**Danio rerio fhl1a (Four and a half LIM domains protein 1)**

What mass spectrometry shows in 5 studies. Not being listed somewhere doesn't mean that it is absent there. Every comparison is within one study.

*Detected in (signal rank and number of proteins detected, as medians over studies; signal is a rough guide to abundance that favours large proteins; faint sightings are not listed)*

- PAC2 cells; no. 190 of 6400 (1 study)
- ventricle; no. 240 of 5000 (1 study)
- heart; no. 170 of 1200 (1 study)
- atrium; no. 380 of 5300 (1 study)
- heart ventricle; no. 160 of 440 (1 study)
- heart atrium; no. 240 of 830 (1 study)